# 2-Methyl-4-pentenoic acid

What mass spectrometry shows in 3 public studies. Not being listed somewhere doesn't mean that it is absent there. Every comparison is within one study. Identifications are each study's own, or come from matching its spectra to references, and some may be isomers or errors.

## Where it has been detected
blood serum (Homo sapiens) — 1 study
blood plasma (Homo sapiens) — 1 study
feces (Homo sapiens) — 1 study